**Drosophila melanogaster Prosalpha1 – Proteasome subunit alpha type-6**

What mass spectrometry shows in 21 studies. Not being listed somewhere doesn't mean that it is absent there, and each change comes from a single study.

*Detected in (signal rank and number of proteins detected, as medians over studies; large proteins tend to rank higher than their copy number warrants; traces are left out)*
* preblastoderm embryo extract; #100 of 2500 (1 study)
* testis; #200 of 5700 (1 study)
* S2R+ cells; #210 of 4200 (1 study)
* embryo; #130 of 1600 (1 study)
* S2 cells (Drosophila melanogaster with Cricket paralysis virus); #170 of 1400 (1 study)
* S2 cells; #180 of 1400 (1 study)
* prepupa; #510 of 6900 (1 study)
* head; #670 of 5300 (3 studies, 560 to 840)
* larva; #670 of 5100 (2 studies, 620 to 720)
* whole body; #580 of 3100 (3 studies, 550 to 590)
* midgut; #540 of 1900 (2 studies, 400 to 670)
* male accessory gland; #600 of 1500 (1 study)
* female reproductive tract; #640 of 1700 (1 study)
* flight muscle; #790 of 2200 (1 study)

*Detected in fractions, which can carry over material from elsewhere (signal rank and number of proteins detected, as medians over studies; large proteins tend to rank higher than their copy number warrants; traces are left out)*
* L2-4 cells, cytoplasm; #270 of 3300 (1 study)
* L2-4 cells, soluble nuclear extract; #350 of 3800 (1 study)
* L2-4 cells, chromatin; #420 of 3400 (1 study)
* L2-4 cells, membranes; #440 of 3900 (1 study)
* brain, mitochondria; #360 of 2000 (1 study)
* Kc167 cells, nucleus; #920 of 3600 (1 study)
* L2-4 cells, final pellet; #900 of 3300 (1 study)
* S2 cells, lipid droplets; #1100 of 4100 (1 study)

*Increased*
* P. entomophila infection (16 h) vs uninfected, in dissected guts of adult female Drosophila melanogaster: 1.5× (n=5)